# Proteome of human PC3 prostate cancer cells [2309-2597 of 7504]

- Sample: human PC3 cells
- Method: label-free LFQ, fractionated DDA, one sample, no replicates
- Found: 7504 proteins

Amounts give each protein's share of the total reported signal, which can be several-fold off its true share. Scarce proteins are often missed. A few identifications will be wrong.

Gene	Protein id	Description	Amount (ppm)
EIF2D	P41214	Eukaryotic translation initiation factor 2D	51
VPS13C	Q709C8	Intermembrane lipid transfer protein VPS13C	51
TM9SF3	Q9HD45	Transmembrane 9 superfamily member 3	51
ARPC1B	O15143	Actin-related protein 2/3 complex subunit 1B	51
SEPTIN6	Q14141	Septin-6	51
TRMT61A	Q96FX7	tRNA (adenine(58)-N(1))-methyltransferase catalytic subunit TRMT61A	51
YAP1	P46937	Transcriptional coactivator YAP1	51
HSPG2	P98160	Basement membrane-specific heparan sulfate proteoglycan core protein	51
ATRX	A4LAA3	Transcriptional regulator ATRX	51
HAT1	O14929	Histone acetyltransferase type B catalytic subunit	51
FAHD1	Q6P587	Oxaloacetate tautomerase FAHD1, mitochondrial	51
FXR2	P51116	RNA-binding protein FXR2	51
MGST3	O14880	Glutathione S-transferase 3, mitochondrial	51
SRSF11	Q05519	Serine/arginine-rich splicing factor 11	51
RPL37A	P61513	Large ribosomal subunit protein eL43	51
SLC25A11	Q02978	Mitochondrial 2-oxoglutarate/malate carrier protein	51
LARP4	Q71RC2	La-related protein 4	51
STRN	O43815	Striatin	51
RNF40	O75150	E3 ubiquitin-protein ligase BRE1B	51
RAP2B	P61225	Ras-related protein Rap-2b	51
FBXO2	Q9UK22	F-box only protein 2	51
RIPK1	Q13546	Receptor-interacting serine/threonine-protein kinase 1	51
SCAF4	O95104	SR-related and CTD-associated factor 4	50
USP47	Q96K76	Ubiquitin carboxyl-terminal hydrolase 47	50
PIP4K2C	Q8TBX8	Phosphatidylinositol 5-phosphate 4-kinase type-2 gamma	50
VPS51	Q9UID3	Vacuolar protein sorting-associated protein 51 homolog	50
NEK9	Q8TD19	Serine/threonine-protein kinase Nek9	50
WDR33	Q9C0J8	pre-mRNA 3' end processing protein WDR33	50
CAMSAP2	Q08AD1	Calmodulin-regulated spectrin-associated protein 2	50
STK10	O94804	Serine/threonine-protein kinase 10	50
EXOC1	Q9NV70	Exocyst complex component 1	50
SLC27A4	Q6P1M0	Long-chain fatty acid transport protein 4	50
TPM1	A0A0K0K1I0		50
MYO5A	Q9Y4I1	Unconventional myosin-Va	50
MRPL13	Q9BYD1	Large ribosomal subunit protein uL13m	50
DCTN4	Q9UJW0	Dynactin subunit 4	50
MAPK3	P27361	Mitogen-activated protein kinase 3	50
TUBGCP3	Q96CW5	Gamma-tubulin complex component 3	50
SEPTIN8	Q92599	Septin-8	50
TRMT5	Q32P41	tRNA (guanine(37)-N(1))-methyltransferase	50
FIP1L1	Q6UN15	Pre-mRNA 3'-end-processing factor FIP1	50
MCCC2	Q9HCC0	Methylcrotonoyl-CoA carboxylase beta chain, mitochondrial	50
RUFY1	Q96T51	RUN and FYVE domain-containing protein 1	50
SLC4A1AP	Q9BWU0	Kanadaptin	49
VPS11	Q658K0		49
MCFD2	Q8NI22	Multiple coagulation factor deficiency protein 2	49
VPS4A	Q9UN37	Vacuolar protein sorting-associated protein 4A	49
POLDIP3	Q9BY77	Polymerase delta-interacting protein 3	49
YY1	P25490	Transcriptional repressor protein YY1	49
CMAS	Q8NFW8	N-acylneuraminate cytidylyltransferase	49
IRGQ	Q8WZA9	Immunity-related GTPase family Q protein	49
RNPS1	Q15287	RNA-binding protein with serine-rich domain 1	49
POLD2	P49005	DNA polymerase delta subunit 2	49
NUP37	Q8NFH4	Nucleoporin Nup37	49
PIR	O00625	Pirin	49
TRA2A	Q13595	Transformer-2 protein homolog alpha	49
PRKCA	P17252	Protein kinase C alpha type	49
ANKHD1	Q8IWZ3	Ankyrin repeat and KH domain-containing protein 1	49
SAP18	O00422	Histone deacetylase complex subunit SAP18	49
POLDIP2	Q9Y2S7	Polymerase delta-interacting protein 2	49
DHX38	Q92620	Pre-mRNA-splicing factor ATP-dependent RNA helicase PRP16	49
GAR1	Q9NY12	H/ACA ribonucleoprotein complex subunit 1	49
CSNK2A2	P19784	Casein kinase II subunit alpha'	49
TBC1D4	O60343	TBC1 domain family member 4	49
ANK3	Q12955	Ankyrin-3	49
C11orf54	Q9H0W9	Ester hydrolase C11orf54	48
ARL1	P40616	ADP-ribosylation factor-like protein 1	48
GATAD2B	Q8WXI9	Transcriptional repressor p66-beta	48
RELCH	Q9P260	RAB11-binding protein RELCH	48
ANKLE2	Q86XL3	Ankyrin repeat and LEM domain-containing protein 2	48
EXOC2	Q96KP1	Exocyst complex component 2	48
HIBCH	Q6NVY1	3-hydroxyisobutyryl-CoA hydrolase, mitochondrial	48
PIK3C2A	O00443	Phosphatidylinositol 4-phosphate 3-kinase C2 domain-containing subunit alpha	48
RSU1	Q15404	Ras suppressor protein 1	48
KIF2A	O00139	Kinesin-like protein KIF2A	48
GNA11	P29992	Guanine nucleotide-binding protein subunit alpha-11	48
HSBP1	O75506	Heat shock factor-binding protein 1	48
FLOT2	Q14254	Flotillin-2	48
UBFD1	O14562	Ubiquitin domain-containing protein UBFD1	48
DDX47	Q9H0S4	Probable ATP-dependent RNA helicase DDX47	48
AIDA	Q96BJ3	Axin interactor, dorsalization-associated protein	48
SMPD4	B4E0T5		48
HEBP2	Q9Y5Z4	Heme-binding protein 2	48
PPP1R7	Q15435	Protein phosphatase 1 regulatory subunit 7	48
CUL5	Q93034	Cullin-5	48
BIN1	O00499	Myc box-dependent-interacting protein 1	48
TOR1AIP2	Q8NFQ8	Torsin-1A-interacting protein 2	48
CRYBG1	Q9Y4K1	Beta/gamma crystallin domain-containing protein 1	48
LIMD1	Q9UGP4	LIM domain-containing protein 1	48
MKRN2	Q9H000	E3 ubiquitin-protein ligase makorin-2	48
NGEF	Q8N5V2	Ephexin-1	48
FBLL1	A6NHQ2	RNA 2'-O-methyltransferase FBLL1	47
ABHD11	Q8NFV4	sn-1-specific diacylglycerol lipase ABHD11	47
TASOR	Q9UK61	Protein TASOR	47
GLB1	P16278	Beta-galactosidase	47
PPIP5K2	O43314	Inositol hexakisphosphate and diphosphoinositol-pentakisphosphate kinase 2	47
GBA2	Q9HCG7	Non-lysosomal glucosylceramidase	47
GOLIM4	O00461	Golgi integral membrane protein 4	47
PEX14	O75381	Peroxisomal membrane protein PEX14	47
ARL3	P36405	ADP-ribosylation factor-like protein 3	47
EXOSC4	Q9NPD3	Exosome complex component RRP41	47
ITCH	Q96J02	E3 ubiquitin-protein ligase Itchy homolog	47
CDK5RAP3	Q96JB5	CDK5 regulatory subunit-associated protein 3	47
FILIP1L	Q4L180	Filamin A-interacting protein 1-like	47
TIMM50	Q3ZCQ8	Mitochondrial import inner membrane translocase subunit TIM50	47
ANKS1A	Q92625	Ankyrin repeat and SAM domain-containing protein 1A	47
SERPINB8	P50452	Serpin B8	47
CENPF	P49454	Centromere protein F	47
EXOC8	Q8IYI6	Exocyst complex component 8	47
NDUFAB1	O14561	Acyl carrier protein, mitochondrial	47
CCDC22	O60826	Coiled-coil domain-containing protein 22	47
SCAF11	Q99590	Protein SCAF11	47
RIN1	Q13671	Ras and Rab interactor 1	47
TRNT1	Q96Q11	CCA tRNA nucleotidyltransferase 1, mitochondrial	47
EMC8	O43402	ER membrane protein complex subunit 8	47
UBE2T	Q9NPD8	Ubiquitin-conjugating enzyme E2 T	47
YTHDF2	Q9Y5A9	YTH domain-containing family protein 2	47
MIX23	Q4VC31	Protein MIX23	47
STX4	Q12846	Syntaxin-4	47
WDR75	Q8IWA0	WD repeat-containing protein 75	47
GATAD2A	Q86YP4	Transcriptional repressor p66-alpha	47
SMAD3	P84022	Mothers against decapentaplegic homolog 3	47
JMJD6	Q6NYC1	Bifunctional arginine demethylase and lysyl-hydroxylase JMJD6	47
HYPK	Q9NX55	Huntingtin-interacting protein K	47
TRMT6	Q9UJA5	tRNA (adenine(58)-N(1))-methyltransferase non-catalytic subunit TRM6	47
IGF2BP3	O00425	Insulin-like growth factor 2 mRNA-binding protein 3	47
MTARC1	Q5VT66	Mitochondrial amidoxime-reducing component 1	46
MRPS28	Q9Y2Q9	Small ribosomal subunit protein bS1m	46
ARFIP1	P53367	Arfaptin-1	46
DRG2	P55039	Developmentally-regulated GTP-binding protein 2	46
ICAM1	P05362	Intercellular adhesion molecule 1	46
BRCC3	P46736	Lys-63-specific deubiquitinase BRCC36	46
AAAS	Q9NRG9	Aladin	46
TEX2	Q8IWB9	Testis-expressed protein 2	46
NIBAN1	Q9BZQ8	Protein Niban 1	46
RAB32	Q13637	Ras-related protein Rab-32	46
STRBP	Q96SI9	Spermatid perinuclear RNA-binding protein	46
XAB2	Q9HCS7	Pre-mRNA-splicing factor SYF1	46
FKBP15	Q5T1M5	FK506-binding protein 15	46
IFITM3	Q01628	Interferon-induced transmembrane protein 3	46
TEX10	Q9NXF1	Testis-expressed protein 10	46
CIAO1	O76071	Probable cytosolic iron-sulfur protein assembly protein CIAO1	46
MRPS2	Q9Y399	Small ribosomal subunit protein uS2m	46
GPRC5A	Q8NFJ5	Retinoic acid-induced protein 3	46
NPM3	O75607	Nucleoplasmin-3	46
INTS13	Q9NVM9	Integrator complex subunit 13	46
NT5C3	A0A090N7U2	5-nucleotidase	46
CDC73	Q6P1J9	Parafibromin	46
FKBP8	M0R2K9	Peptidyl-prolyl cis-trans isomerase	46
RRAS2	P62070	Ras-related protein R-Ras2	46
TMEM230	Q96A57	Transmembrane protein 230	46
SURF6	O75683	Surfeit locus protein 6	46
TRAFD1	O14545	TRAF-type zinc finger domain-containing protein 1	46
VRK1	Q99986	Serine/threonine-protein kinase VRK1	46
LNPEP	Q9UIQ6	Leucyl-cystinyl aminopeptidase	46
FYCO1	Q9BQS8	FYVE and coiled-coil domain-containing protein 1	46
SORBS3	O60504	Vinexin	46
DCUN1D1	Q96GG9	DCN1-like protein 1	46
CHCHD4	Q8N4Q1	Mitochondrial intermembrane space import and assembly protein 40	46
NOL11	Q9H8H0	Nucleolar protein 11	46
BICD2	Q8TD16	Protein bicaudal D homolog 2	45
NEDD4L	Q96PU5	E3 ubiquitin-protein ligase NEDD4-like	45
ANKRD17	O75179	Ankyrin repeat domain-containing protein 17	45
TIA1	P31483	Cytotoxic granule associated RNA binding protein TIA1	45
COG4	Q9H9E3	Conserved oligomeric Golgi complex subunit 4	45
POLR3A	O14802	DNA-directed RNA polymerase III subunit RPC1	45
ARAP1	Q96P48	Arf-GAP with Rho-GAP domain, ANK repeat and PH domain-containing protein 1	45
RING1	Q06587	E3 ubiquitin-protein ligase RING1	45
PRKAG1	P54619	5'-AMP-activated protein kinase subunit gamma-1	45
MAP4K5	Q9Y4K4	Mitogen-activated protein kinase kinase kinase kinase 5	45
SMARCE1	Q969G3	SWI/SNF-related matrix-associated actin-dependent regulator of chromatin subfamily E member 1	45
PPP1R10	Q96QC0	Serine/threonine-protein phosphatase 1 regulatory subunit 10	45
PYM1	Q9BRP8	Partner of Y14 and mago	45
NUFIP2	Q7Z417	FMR1-interacting protein NUFIP2	45
NFIX	Q14938	Nuclear factor 1 X-type	45
EIPR1	Q53HC9	EARP and GARP complex-interacting protein 1	45
GBA1	P04062	Lysosomal acid glucosylceramidase	45
UTP18	Q9Y5J1	U3 small nucleolar RNA-associated protein 18 homolog	45
SRXN1	Q9BYN0	Sulfiredoxin-1	45
RRP15	Q9Y3B9	RRP15-like protein	45
DDX20	Q9UHI6	Probable ATP-dependent RNA helicase DDX20	45
ANTXR2	Q32Q26	Anthrax toxin receptor	45
ANAPC1	Q9H1A4	Anaphase-promoting complex subunit 1	45
PRIM2	P49643	DNA primase large subunit	45
MAGT1	Q9H0U3	Dolichyl-diphosphooligosaccharide--protein glycosyltransferase subunit MAGT1	45
GCC2	Q8IWJ2	GRIP and coiled-coil domain-containing protein 2	44
NCSTN	Q92542	Nicastrin	44
HACD3	Q9P035	Very-long-chain (3R)-3-hydroxyacyl-CoA dehydratase 3	44
RPS6KA4	O75676	Ribosomal protein S6 kinase alpha-4	44
OXR1	Q8N573	Oxidation resistance protein 1	44
POLR1B	Q9H9Y6	DNA-directed RNA polymerase I subunit RPA2	44
DYNLT3	P51808	Dynein light chain Tctex-type 3	44
PPIH	O43447	Peptidyl-prolyl cis-trans isomerase H	44
SRGAP1	Q7Z6B7	SLIT-ROBO Rho GTPase-activating protein 1	44
NELFA	Q9H3P2	Negative elongation factor A	44
TIMM8A	O60220	Mitochondrial import inner membrane translocase subunit Tim8 A	44
LSM14B	Q9BX40	Protein LSM14 homolog B	44
FKBP5	Q13451	Peptidyl-prolyl cis-trans isomerase FKBP5	44
CCDC9B	Q6ZUT6	Coiled-coil domain-containing protein 9B	44
EPB41L3	A0A0A0MRA8	Erythrocyte membrane protein band 4.1 like 3	44
LSM3	P62310	U6 snRNA-associated Sm-like protein LSm3	44
SEH1L	Q96EE3	Nucleoporin SEH1	44
PPIE	Q9UNP9	Peptidyl-prolyl cis-trans isomerase E	44
TRAPPC3	O43617	Trafficking protein particle complex subunit 3	44
ALG1	Q9BT22	Chitobiosyldiphosphodolichol beta-mannosyltransferase	44
NBAS	A2RRP1	NBAS subunit of NRZ tethering complex	44
B7Z532	B7Z532	60 kDa heat shock protein, mitochondrial	44
POLR2E	P19388	DNA-directed RNA polymerases I, II, and III subunit RPABC1	44
QTRT1	Q9BXR0	Queuine tRNA-ribosyltransferase catalytic subunit 1	44
ARHGEF18	A0A3B3IPE9	Rho/Rac guanine nucleotide exchange factor 18	44
LBR	Q14739	Delta(14)-sterol reductase LBR	44
PIGT	Q969N2	GPI-anchor transamidase component PIGT	44
TFIP11	Q9UBB9	Tuftelin-interacting protein 11	44
RICTOR	Q6R327	Rapamycin-insensitive companion of mTOR	44
VAMP7	P51809	Vesicle-associated membrane protein 7	44
BPTF	E9PE19	Bromodomain PHD finger transcription factor	43
MECP2	P51608	Methyl-CpG-binding protein 2	43
FMR1	Q06787	Fragile X messenger ribonucleoprotein 1	43
TELO2	Q9Y4R8	Telomere length regulation protein TEL2 homolog	43
ASAP1	Q9ULH1	Arf-GAP with SH3 domain, ANK repeat and PH domain-containing protein 1	43
RTCA	O00442	RNA 3'-terminal phosphate cyclase	43
PRR14	Q9BWN1	Proline-rich protein 14	43
CCDC51	Q96ER9	Mitochondrial potassium channel	43
EDC3	Q96F86	Enhancer of mRNA-decapping protein 3	43
COPS7A	Q9UBW8	COP9 signalosome complex subunit 7a	43
RBM17	Q96I25	Splicing factor 45	43
MEPCE	Q7L2J0	7SK snRNA methylphosphate capping enzyme	43
NXF1	Q9UBU9	Nuclear RNA export factor 1	43
KRT2	P35908	Keratin, type II cytoskeletal 2 epidermal	43
DNAJC5	Q9H3Z4	DnaJ homolog subfamily C member 5	43
DCUN1D5	Q9BTE7	DCN1-like protein 5	43
KMT2A	Q03164	Histone-lysine N-methyltransferase 2A	43
NT5DC2	Q9H857	5'-nucleotidase domain-containing protein 2	43
UBE2E2	Q96LR5	Ubiquitin-conjugating enzyme E2 E2	43
LRRFIP2	Q9Y608	Leucine-rich repeat flightless-interacting protein 2	43
FAHD2A	Q96GK7	Oxaloacetate tautomerase FAHD2A, mitochondrial	43
DAGLB	Q8NCG7	Diacylglycerol lipase-beta	43
ARL6IP5	O75915	PRA1 family protein 3	43
EXOSC7	Q15024	Exosome complex component RRP42	43
LAMTOR1	Q6IAA8	Ragulator complex protein LAMTOR1	43
HEXB	P07686	Beta-hexosaminidase subunit beta	43
SLC25A12	O75746	Electrogenic aspartate/glutamate antiporter SLC25A12, mitochondrial	43
STXBP1	P61764	Syntaxin-binding protein 1	43
B4E3Q9	B4E3Q9	Vinculin	43
COPS8	Q99627	COP9 signalosome complex subunit 8	42
SRGAP2	O75044	SLIT-ROBO Rho GTPase-activating protein 2	42
TCAF2	A6NFQ2	TRPM8 channel-associated factor 2	42
RPAP1	Q9BWH6	RNA polymerase II-associated protein 1	42
RAB11FIP5	Q9BXF6	Rab11 family-interacting protein 5	42
OSBPL9	Q96SU4	Oxysterol-binding protein-related protein 9	42
POLA1	P09884	DNA polymerase alpha catalytic subunit	42
DCK	P27707	Deoxycytidine kinase	42
NDUFA6	P56556	NADH dehydrogenase [ubiquinone] 1 alpha subcomplex subunit 6	42
CTPS2	Q9NRF8	CTP synthase 2	42
HTRA2	O43464	Serine protease HTRA2, mitochondrial	42
MFF	Q9GZY8	Mitochondrial fission factor	42
GLRX5	Q86SX6	Glutaredoxin-related protein 5, mitochondrial	42
DYNC2H1	Q8NCM8	Cytoplasmic dynein 2 heavy chain 1	42
GNL2	Q13823	Nucleolar GTP-binding protein 2	42
PPP4R2	Q9NY27	Serine/threonine-protein phosphatase 4 regulatory subunit 2	42
ASMTL	O95671	Probable bifunctional dTTP/UTP pyrophosphatase/methyltransferase protein	42
TTC4	O95801	Tetratricopeptide repeat protein 4	42
DGAT1	O75907	Diacylglycerol O-acyltransferase 1	42
FHOD1	Q9Y613	FH1/FH2 domain-containing protein 1	42
MROH1	Q8NDA8	Maestro heat-like repeat-containing protein family member 1	42
MSMP	Q1L6U9	Prostate-associated microseminoprotein	42
BCAR1	P56945	Breast cancer anti-estrogen resistance protein 1	42
PTP4A2	Q12974	Protein tyrosine phosphatase type IVA 2	42
PHKA1	P46020	Phosphorylase b kinase regulatory subunit alpha, skeletal muscle isoform	42
ERC1	Q8IUD2	ELKS/Rab6-interacting/CAST family member 1	42
BCAT2	O15382	Branched-chain-amino-acid aminotransferase, mitochondrial	42
LIMK2	B5MC51	Protein phosphatase 1 regulatory subunit 14	42
PARG	Q86W56	Poly(ADP-ribose) glycohydrolase	42
UBXN4	Q92575	UBX domain-containing protein 4	42
ZC3H11A	O75152	Zinc finger CCCH domain-containing protein 11A	42
LIMS1	P48059	LIM and senescent cell antigen-like-containing domain protein 1	42
NACC1	Q96RE7	Nucleus accumbens-associated protein 1	42
PHC2	Q8IXK0	Polyhomeotic-like protein 2	42
NDUFV2	P19404	NADH dehydrogenase [ubiquinone] flavoprotein 2, mitochondrial	42
ZFPL1	O95159	Zinc finger protein-like 1	42
HERC2	O95714	E3 ubiquitin-protein ligase HERC2	42
PRPF38A	Q8NAV1	Pre-mRNA-splicing factor 38A	42
H1-10	Q92522	Histone H1.10	42
SEC24D	O94855	Protein transport protein Sec24D	42
RAB11FIP1	Q6WKZ4	Rab11 family-interacting protein 1	42
RFC3	P40938	Replication factor C subunit 3	42
GNE	Q9Y223	Bifunctional UDP-N-acetylglucosamine 2-epimerase/N-acetylmannosamine kinase	42
BOD1L1	Q8NFC6	Biorientation of chromosomes in cell division protein 1-like 1	42
LZTFL1	Q9NQ48	Leucine zipper transcription factor-like protein 1	42